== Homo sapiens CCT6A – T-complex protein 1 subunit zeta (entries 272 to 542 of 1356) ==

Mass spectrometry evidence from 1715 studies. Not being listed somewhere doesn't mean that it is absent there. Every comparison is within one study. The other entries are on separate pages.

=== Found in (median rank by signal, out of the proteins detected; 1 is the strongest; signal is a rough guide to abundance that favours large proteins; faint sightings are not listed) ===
  hTERT RPE-1 cells; #220 of 7100 (3 studies, 170 to 360)
  neuroepithelial stem cells; #150 of 3200 (1 study)
  midbrain organoids; #180 of 4400 (2 studies, 110 to 240)
  P12-ICHIKAWA cells; #150 of 3300 (1 study)
  HPB-ALL cells; #150 of 3200 (1 study)
  OE33 cells; #180 of 4600 (2 studies, 140 to 230)
  bone marrow leukemic blasts; #120 of 2200 (1 study)
  Calu-3 cells (Homo sapiens with Severe acute respiratory syndrome coronavirus 2); #230 of 7400 (4 studies, 190 to 250)
  hippocampal graft (Homo sapiens with Mus musculus); #240 of 7600 (1 study)
  bronchial epithelial cells (Homo sapiens with Severe acute respiratory syndrome coronavirus 2); #200 of 5400 (1 study)
  BT-20 cells; #210 of 6000 (2 studies, 200 to 220)
  KGN cells; #170 of 4100 (3 studies, 100 to 340)
  trophectoderm stem cells; #150 of 3000 (1 study)
  ECRF24 cells; #160 of 3300 (1 study)
  osteoblasts; #230 of 7100 (1 study)
  keratinocytes; #170 of 4100 (6 studies, 120 to 410)
  ACH-3P cells; #140 of 2600 (1 study)
  PC-3 and PC-3M cells; #140 of 2600 (1 study)
  HepG2 cells; #210 of 5700 (22 studies, middle half 150 to 280)
  cholangiocytes; #240 of 7500 (1 study)
  NCI-H2030 cells; #210 of 5600 (2 studies, 160 to 250)
  SK-N-SH cells; #160 of 3300 (1 study)
  LPS141 cells; #220 of 6600 (1 study)
  SK-MEL-2 cells; #220 of 6600 (1 study)
  HD-MB03 cells; #180 of 4300 (2 studies, 170 to 200)
  UPMD2 cells; #160 of 3200 (1 study)
  AC16 cells (Homo sapiens with Severe acute respiratory syndrome coronavirus 2); #180 of 4400 (1 study)
  myoblasts; #140 of 2700 (2 studies, 140 to 150)
  synovial fibroblasts; #220 of 6000 (1 study)
  MKN cells; #130 of 2200 (1 study)
  glioma stem cells; #240 of 7000 (3 studies, 220 to 280)
  cortical organoids; #200 of 4800 (5 studies, 94 to 330)
  SNU-C5 cells (Homo sapiens with Escherichia coli); #270 of 9100 (1 study)
  SK-N-SH cells (Homo sapiens with Japanese encephalitis virus); #160 of 3200 (1 study)
  Caco-2 cells; #190 of 4500 (7 studies, 56 to 650)
  internal thoracic artery endothelial cells; #160 of 3000 (1 study)
  AGS cells; #200 of 5300 (3 studies, 200 to 340)
  HK-2 cells (Homo sapiens with Severe acute respiratory syndrome coronavirus 2); #190 of 4300 (1 study)
  CHME3 cells; #170 of 3800 (1 study)
  ACHN cells; #170 of 3400 (1 study)
  OKF6/TERT1 cells; #180 of 4100 (1 study)
  stem cell-derived cardiomyocyte aggregates; #180 of 4000 (1 study)
  AML blasts; #220 of 5800 (2 studies, 210 to 230)
  A1847 cells; #190 of 4400 (1 study)
  KM12 cells; #210 of 5500 (2 studies, 210 to 220)
  CD34+ bone marrow cells; #180 of 4100 (1 study)
  QBI-293 cells; #240 of 7000 (1 study)
  peripheral blood leukemia cells; #220 of 5600 (3 studies, 190 to 310)
  NUGC cells; #140 of 2200 (1 study)
  SW48 cells; #170 of 3400 (1 study)
  bronchial epithelial cells (Homo sapiens with Severe acute respiratory syndrome-related coronavirus); #210 of 5400 (1 study)
  H1944 cells; #150 of 2700 (1 study)
  Caki-2 cells; #130 of 2100 (2 studies, 91 to 180)
  VM-Cub-1 cells; #140 of 2400 (1 study)
  memory T cells; #220 of 5500 (1 study)
  ChiPS4 cells; #180 of 3900 (1 study)
  HGEK-16 gingival keratinocytes (Homo sapiens with Aggregatibacter actinomycetemcomitans); #170 of 3300 (1 study)
  ALL-SIL cells; #170 of 3300 (1 study)
  Caki-1 cells; #140 of 2200 (3 studies, 66 to 150)
  A549 cells (Homo sapiens with Influenza A virus); #250 of 7100 (4 studies, 86 to 510)
  PEER cells; #170 of 3400 (1 study)
  OVSAHO cells; #210 of 5000 (1 study)
  MDA-MB-231 cells; #190 of 4100 (40 studies, middle half 140 to 270)
  medulloblastoma; #260 of 7700 (2 studies, 240 to 280)
  MCF7 and T47D cells; #260 of 7400 (1 study)
  HPDE cells; #150 of 2500 (1 study)
  AsPC-1 cells; #190 of 4000 (3 studies, 140 to 240)
  iPSC-derived retinal pigment epithelium; #260 of 7600 (1 study)
  SQ20B cells; #170 of 3200 (1 study)
  MNT-1 cells; #230 of 5800 (2 studies, 220 to 240)
  RPTEC/TERT1 cells; #180 of 3300 (2 studies, 160 to 190)
  143B cells; #210 of 4500 (1 study)
  SNU-C5 cells; #270 of 8000 (1 study)
  THP-1 cells (Homo sapiens with Mycobacterium marinum); #170 of 3100 (1 study)
  HFF-1 cells; #210 of 4700 (4 studies, 160 to 410)
  neural stem cell spheroids; #160 of 2600 (1 study)
  SK-N-SH cells (Homo sapiens with Severe acute respiratory syndrome coronavirus 2); #210 of 4600 (1 study)
  JSQ-3 cells; #180 of 3300 (1 study)
  BE(2)-C cells; #230 of 5400 (2 studies, 100 to 350)
  Hs 766T cells; #150 of 2400 (2 studies, 120 to 190)
  Huh7 cells (Homo sapiens with MERS coronavirus); #260 of 6900 (1 study)
  EA.hy926 cells; #280 of 7900 (2 studies, 250 to 300)
  neural progenitor cells; #240 of 5700 (5 studies, 97 to 520)
  HGEK-16 gingival keratinocytes (Homo sapiens with Aggregatibacter aphrophilus); #180 of 3300 (1 study)
  2102Ep cells; #180 of 3200 (1 study)
  melanoma; #270 of 7300 (3 studies, 210 to 790)
  HFFF-TERT fibroblasts (Homo sapiens with Human betaherpesvirus 5); #260 of 7000 (2 studies, 160 to 360)
  HGEK-16 gingival keratinocytes (Homo sapiens with Aggregatibacter aphrophilus with Aggregatibacter actinomycetemcomitans); #180 of 3300 (1 study)
  HFE cells; #130 of 1700 (1 study)
  SK-N-SH cells (Homo sapiens with West Nile virus); #180 of 3200 (1 study)
  pericytes (Homo sapiens with Human immunodeficiency virus 1 with Severe acute respiratory syndrome coronavirus 2); #260 of 6500 (1 study)
  DKFZ-BT66 cells; #240 of 5700 (1 study)
  intrahepatic cholangiocarcinoma cell lines; #160 of 2700 (1 study)
  cancer-associated fibroblasts; #260 of 6700 (2 studies, 110 to 410)
  NBL-S cells; #200 of 3900 (1 study)
  HBLAK cells; #160 of 2400 (1 study)
  CD4+ T cells; #230 of 5200 (4 studies, 120 to 1000)
  KMS-34 cells; #220 of 4700 (1 study)
  CD3+ T cells; #180 of 3100 (1 study)
  placenta barrier model; #270 of 7000 (1 study)
  H4 cells; #230 of 5100 (1 study)
  brain microvascular endothelial cells; #230 of 4900 (5 studies, 200 to 500)
  C-33 A cells; #120 of 1400 (1 study)
  MUTZ-3 cells; #210 of 4200 (1 study)
  conventional CD4+ T cells; #180 of 3000 (1 study)
  medulloblastoma tumor; #300 of 8300 (1 study)
  iPSC-derived astrocytes; #270 of 6800 (4 studies, 220 to 720)
  cortical plate; #170 of 2600 (1 study)
  adipose-derived stem cells; #180 of 3100 (1 study)
  OE19 cells; #190 of 3200 (1 study)
  HFFF-TERT fibroblasts; #270 of 6900 (2 studies, 110 to 430)
  lung microvascular endothelial cells; #220 of 4600 (1 study)
  BJ-5ta cells; #260 of 6400 (1 study)
  HUVEC; #260 of 6000 (7 studies, 140 to 360)
  VCaP cells; #260 of 6300 (2 studies, 170 to 360)
  DU145 cells; #260 of 6200 (2 studies, 230 to 290)
  TIG-3 cells; #270 of 6700 (1 study)
  LNCaP cells; #230 of 5000 (8 studies, middle half 220 to 300)
  pancreatic cancer cells; #260 of 6300 (3 studies, 120 to 360)
  iPSC-derived cortical neurons; #250 of 5500 (2 studies, 140 to 360)
  differentiated neural progenitor cells; #260 of 5900 (1 study)
  SCC61 cells; #190 of 3300 (1 study)
  iPSC-derived endothelial cells; #280 of 6700 (1 study)
  Merkel cell carcinoma xenograft tumor (Homo sapiens with Mus musculus); #350 of 11000 (1 study)
  HFFF-TERT fibroblasts (Homo sapiens with Vaccinia virus); #280 of 6900 (2 studies, 120 to 440)
  HCA2 fibroblasts; #150 of 2000 (1 study)
  pericytes (Homo sapiens with Severe acute respiratory syndrome coronavirus 2); #270 of 6500 (1 study)
  SK-BR-3 cells; #250 of 5600 (3 studies, 120 to 470)
  Patu-T cells; #180 of 2800 (1 study)
  BT-474 cells; #260 of 5800 (4 studies, 110 to 290)
  HFF-1 cells (Homo sapiens with Monkeypox virus); #190 of 3000 (1 study)
  SK-N-BE(2)-C cells; #240 of 4700 (1 study)
  GSC456 glioblastoma stem cells; #290 of 7000 (1 study)
  Hs 578T cells; #260 of 5600 (2 studies, 250 to 270)
  QH cells; #200 of 3500 (1 study)
  mesenchymal stem cells; #240 of 4800 (4 studies, 180 to 380)
  stem cell-derived cerebral organoids; #260 of 5600 (1 study)
  hematopoietic stem cells; #200 of 3500 (1 study)
  nasal epithelium ALI culture (Homo sapiens with Severe acute respiratory syndrome coronavirus 2); #230 of 4300 (1 study)
  NCI-H660 cells; #340 of 9500 (1 study)
  limbal epithelial stem cells; #220 of 4100 (1 study)
  LN-18 cells; #170 of 2300 (1 study)
  colon organoids; #200 of 3300 (3 studies, 180 to 270)
  induced regulatory T cells; #210 of 3500 (1 study)
  dental pulp stem cells; #230 of 4400 (1 study)
  skeletal muscle organoids; #110 of 920 (1 study)
  OCI-Ly1 cells; #320 of 7900 (1 study)
  CD8+ CAR-T cells; #280 of 6400 (1 study)
  D283 Med cells; #350 of 9600 (1 study)
  brain organoids (Homo sapiens with Oropouche virus); #260 of 5200 (1 study)
  N/TERT-1 keratinocytes; #300 of 6900 (1 study)
  LX-2 cells; #300 of 7300 (2 studies, 180 to 430)
  triple-negative breast cancer cells; #170 of 2300 (1 study)
  A375R cells; #270 of 5600 (1 study)
  HPAC cells; #180 of 2400 (3 studies, 150 to 210)
  iPSC-derived midbrain dopaminergic neurons; #290 of 6800 (2 studies, 220 to 370)
  regulatory T cells; #200 of 3100 (1 study)
  HEL cells; #260 of 5500 (1 study)
  astrocytes (Homo sapiens with Severe acute respiratory syndrome coronavirus 2); #270 of 5600 (1 study)
  nasal epithelium ALI culture; #240 of 4300 (1 study)
  middle temporal gyrus; #210 of 3200 (1 study)
  MDA-MB-415 cells; #230 of 4000 (1 study)
  coronary artery endothelial cells; #230 of 3900 (4 studies, 140 to 280)
  HFE145 cells; #180 of 2400 (1 study)
  MEG-01 cells; #310 of 7300 (2 studies)
  pancreatic cancer cell lines; #220 of 3500 (1 study)
  TEX cells; #300 of 6800 (1 study)
  AMO-1 cells; #230 of 3900 (2 studies, 100 to 350)
  786-O cells; #150 of 1600 (3 studies, 70 to 270)
  Ishikawa cells; #270 of 5400 (2 studies, 260 to 280)
  HMEC-1 cells; #210 of 3300 (1 study)
  H226 cells; #200 of 3100 (1 study)
  valve interstitial cells; #320 of 7600 (1 study)
  A549 cells (Homo sapiens with Severe acute respiratory syndrome coronavirus 2); #230 of 4100 (4 studies, 57 to 290)
  aortic endothelial cells; #290 of 6100 (2 studies, 210 to 370)
  A-498 cells; #270 of 5300 (2 studies, 200 to 340)
  JHOC-5 cells; #310 of 6900 (2 studies, 190 to 420)
  PL45 cells; #180 of 2500 (1 study)
  HSB-2 cells; #210 of 3300 (1 study)
  MM.1S cells; #280 of 5600 (8 studies, middle half 210 to 330)
  Huh-7 Lunet cells; #190 of 2700 (1 study)
  3D bone model; #210 of 3300 (1 study)
  air-liquid interface bronchial epithelial cultures (Homo sapiens with Rhinovirus C); #160 of 1900 (1 study)
  neurons; #280 of 5800 (1 study)
  sensorimotor cortex; #210 of 3200 (1 study)
  SUIT-2.028 cells; #160 of 1700 (1 study)
  astrocytes; #240 of 4000 (3 studies, 190 to 300)
  JJN-3 cells; #340 of 8400 (1 study)
  HPAF-II cells; #230 of 3800 (2 studies, 190 to 280)
  WI-38 cells; #190 of 2500 (1 study)
  OVCAR-3 cells; #320 of 7300 (3 studies, 130 to 490)
  Flp-In T-REx 293 cells; #350 of 8300 (1 study)
  EGI-1 cells; #290 of 5800 (1 study)
  perirhinal cortex; #270 of 4900 (1 study)
  glioblastoma tumor; #210 of 3100 (1 study)
  RD cells (Homo sapiens with Enterovirus A71); #190 of 2600 (1 study)
  SW480 and SW620 cells; #230 of 3700 (1 study)
  HaCaT cells; #180 of 2300 (10 studies, middle half 170 to 220)
  ovarian tumor; #330 of 7300 (3 studies, 300 to 550)
  granulosa cells; #240 of 4000 (4 studies, 150 to 350)
  ML-2 cells; #290 of 5800 (1 study)
  brain endothelial cells; #360 of 8500 (1 study)
  meibomian gland carcinoma cells; #240 of 3800 (1 study)
  fibroblasts; #290 of 5700 (6 studies, 230 to 720)
  umbilical vein endothelial cells; #250 of 4100 (6 studies, 92 to 420)
  UPMM3 cells; #220 of 3200 (1 study)
  bronchial epithelial cells; #240 of 3700 (3 studies, 230 to 270)
  Purkinje cells; #230 of 3400 (1 study)
  iPSC-derived cardiomyocytes; #270 of 4600 (8 studies, middle half 250 to 290)
  SK-HEP-1 cells; #240 of 3600 (1 study)
  oral squamous cell carcinoma; #270 of 4600 (1 study)
  HGEK-16 gingival keratinocytes; #220 of 3100 (1 study)
  monocytes (Homo sapiens with Zika virus); #210 of 2800 (1 study)
  glioblastoma; #230 of 3400 (8 studies, middle half 160 to 350)
  endothelial colony forming cells; #360 of 8300 (1 study)
  pancreatic ductal adenocarcinoma cells; #150 of 1400 (1 study)
  pancreatic β-like cell spheroids; #200 of 2400 (1 study)
  CFPAC-1 cells; #190 of 2200 (2 studies, 150 to 220)
  endometrial stromal cells; #140 of 1300 (1 study)
  patient-derived tumoroids; #330 of 6600 (1 study)
  HEK293A cells; #270 of 4400 (1 study)
  MRC-5 cells (Homo sapiens with Simian adenovirus Y25 with Severe acute respiratory syndrome coronavirus 2); #310 of 5900 (1 study)
  double-positive cells; #310 of 5800 (1 study)
  UPMM2 cells; #220 of 3000 (1 study)
  colon goblet cells; #330 of 6800 (1 study)
  testis; #250 of 3900 (2 studies, 230 to 280)
  bone marrow mesenchymal progenitor cells; #240 of 3500 (1 study)
  H1975 cells; #220 of 3000 (1 study)
  NIH:OVCAR-3 cells; #290 of 4900 (1 study)
  Calu-3 cells; #350 of 7400 (2 studies, 250 to 460)
  bone marrow stromal cells; #220 of 2800 (2 studies, 150 to 290)
  skin fibroblasts; #260 of 3900 (10 studies, middle half 220 to 310)
  dentate gyrus; #290 of 4900 (1 study)
  retina; #270 of 4100 (2 studies, 180 to 350)
  OSU-CLL cells; #120 of 840 (1 study)
  SK-OV-3 cells; #260 of 3900 (5 studies, 210 to 420)
  cultured adipocytes; #320 of 6000 (1 study)
  ovarian carcinoma; #280 of 4400 (1 study)
  retinal pigment epithelium; #360 of 7100 (1 study)
  induced hepatocytes; #320 of 5900 (1 study)
  KURAMOCHI cells; #300 of 5100 (1 study)
  H460 cells; #290 of 4800 (2 studies, 190 to 390)
  iPSC-derived cardiomyocyte differentiation culture; #280 of 4400 (1 study)
  colorectal tumor; #270 of 4000 (5 studies, 220 to 540)
  coronary artery smooth muscle cells; #250 of 3600 (2 studies, 240 to 270)
  C-28/I2 cells; #260 of 3800 (1 study)
  iPSC-derived cardioids; #290 of 4600 (1 study)
  LS174T cells; #290 of 4700 (2 studies, 130 to 450)
  OVCAR-8 cells; #280 of 4100 (2 studies, 260 to 290)
  MFM223 and MDA-MB-231 cells; #360 of 6900 (1 study)
  HK-2 cells; #290 of 4600 (2 studies)
  HSMM-C3 cells; #280 of 4100 (1 study)
  SEM cells; #390 of 8100 (1 study)
  451Lu cells; #270 of 4000 (1 study)
  embryo; #150 of 1200 (1 study)
  chronic lymphocytic leukemia cells; #270 of 3800 (3 studies, 160 to 290)
  astrocytes (Homo sapiens with Human immunodeficiency virus 1 with Severe acute respiratory syndrome coronavirus 2); #320 of 5600 (1 study)
  LOUCY cells; #260 of 3600 (1 study)
  iPSC-derived microglia; #300 of 4800 (4 studies, 200 to 480)
  pancreatic neuroendocrine neoplasm; #360 of 7000 (1 study)
  CA1 region of hippocampus; #320 of 5300 (1 study)
  acute myeloid leukemia cells; #290 of 4300 (1 study)
  hCMEC/D3 cells; #320 of 5500 (2 studies, 220 to 430)
  cartilage chondrocytes; #240 of 3100 (1 study)
  SNU-475 cells; #140 of 1000 (1 study)
  CCRF-CEM cells; #270 of 3600 (1 study)
  MCF7 cells; #280 of 4100 (38 studies, middle half 200 to 370)
  thymus; #240 of 3100 (1 study)
  lung endothelial cells; #410 of 8500 (1 study)
  H441 cells; #390 of 7600 (3 studies, 280 to 880)
  kidney endothelial cells; #410 of 8500 (1 study)